entE – Enterobactin synthase component E, Escherichia coli [P10378]

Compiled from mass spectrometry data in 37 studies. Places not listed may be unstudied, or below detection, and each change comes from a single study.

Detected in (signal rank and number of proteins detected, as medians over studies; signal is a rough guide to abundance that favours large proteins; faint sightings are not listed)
- cultured cells | #880 of 1800 (25 studies, middle half 440 to 1200)
- cultured cells (Escherichia coli with Escherichia virus T7) | #1100 of 2700 (1 study)
- biofilm | #1300 of 2200 (2 studies, 780 to 1800)
- SNU-C5 cells (Homo sapiens with Escherichia coli) | #5300 of 9100 (1 study)

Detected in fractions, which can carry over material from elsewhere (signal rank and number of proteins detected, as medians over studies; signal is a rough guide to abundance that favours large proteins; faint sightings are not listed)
- cultured cells, soluble fraction | #200 of 2100 (1 study)
- culture medium (Escherichia phage lambda with Escherichia coli) | #290 of 1500 (1 study)

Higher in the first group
- Escherichia coli K12 cells recovered from titanium discs after 24 h | nanopillar surface NW-850-5 vs smooth titanium control surface | 2.8x (n=3)
- uropathogenic Escherichia coli CFT073 cells grown in MOPS glucose minimal medium | fur deletion vs wild type, anaerobic growth | 130x (n=3)
- uropathogenic Escherichia coli CFT073 cells grown in MOPS glucose minimal medium | fur ryhB double deletion vs wild type, anaerobic growth | 160x (n=3)
- uropathogenic Escherichia coli CFT073 cells grown in MOPS glucose minimal medium | fur ryhB double deletion vs wild type, aerobic growth | 26x (n=3)
- uropathogenic Escherichia coli CFT073 cells grown in MOPS glucose minimal medium | aerobic vs anaerobic growth, wild type | 9.1x (n=3); this study has 5 more such comparisons
- Escherichia coli K-12 cells growing in LB | 90 min outgrowth vs stationary phase (0 min) | 1.8x (n=2)
- OOPS interphase (protein-RNA adducts) from UV-cross-linked Escherichia coli K-12 DH5α cells grown in M9LB medium | early stationary phase vs exponential phase | 1.8x (n=3)
- OOPS interphase (protein-RNA adducts) from UV-cross-linked Escherichia coli cells | RNase digestion vs no RNase | 2.3x (n=4)
- Escherichia coli K-12 MG1655 cultures | 5x rnpA49 amplification vs rnpA49 parent, both at 30 C | 1.5x (n=2)
- Escherichia coli BW25113 cells grown anaerobically in LB with nitrate | 2,2'-dipyridyl (iron chelation) vs no chelator, in tusA deletion | quantified only in ΔtusA + dipyridyl (n=3)
- Escherichia coli BW25113 cells grown in M9 minimal medium | argR deletion vs wild type, both in glucose plus L-arginine | 1.5x (n=3)
- Escherichia coli BLR(DE3) cells grown in Luria Bertani broth | stationary phase (22 h) vs exponential phase (3 h) | 5.1x (n=5)
- Escherichia coli BW25113 cells grown in Mueller Hinton broth, exponential phase | tolC ybjP double deletion vs wild type, exponential phase | 1.8x (n=3)
- Escherichia coli BW25113 cells grown in Mueller Hinton broth, stationary phase | tolC ybjP double deletion vs wild type, stationary phase | 2x (n=3)
- human SNU-C5 colorectal cancer cells | EPEC-0 infection (2 h) vs uninfected | 7.5x (n=2)
- human SNU-C5 colorectal cancer cells | EPEC-1 infection (2 h) vs uninfected | 42x (n=2)
- human SNU-C5 colorectal cancer cells | EPEC-2 infection (2 h) vs uninfected | 32x (n=2)
- human SNU-C5 colorectal cancer cells | EPEC-1 TirAA infection (2 h) vs uninfected | 55x (n=2)

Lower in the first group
- Escherichia coli K-12 cells | editing-deficient IleRS vs wild-type IleRS, both with clpB deletion and valine added | 5x (n=4)
- Escherichia coli K-12 cells | editing-deficient IleRS vs wild-type IleRS, both with clpB deletion and norvaline added | 3.8x (n=4)
- Escherichia coli K-12 cells | valine added vs no addition, editing-deficient IleRS with clpB deletion | 3.5x (n=4)
- Escherichia coli K-12 cells | norvaline added vs no addition, editing-deficient IleRS with clpB deletion | 3.6x (n=4); this study has 2 more such comparisons
- Escherichia coli ATCC 25922 grown to early stationary phase in Mueller-Hinton broth | nitroxoline-resistant mutant M1 vs wild type | 1.7x (n=4)
- Escherichia coli ATCC 25922 grown to early stationary phase in Mueller-Hinton broth | nitroxoline-resistant mutant M7 vs wild type | 2.2x (n=4)
- Escherichia coli ATCC 25922 grown to early stationary phase in Mueller-Hinton broth | nitroxoline-resistant mutant M10 vs wild type | 3.2x (n=4)
- Escherichia coli clinical isolate FI14 cultures in LB medium | recA deletion vs wild type, both treated with ciprofloxacin | 1.6x (n=6)
- Escherichia coli ATCC 25922 cells grown in LB to early stationary phase | corramycin (0.125x MIC) vs DMSO | 4.1x (n=4)
- Escherichia coli BW25113 cells grown in M9 minimal medium | glucose plus casamino acids vs glucose only, argR deletion | 1.8x (n=3)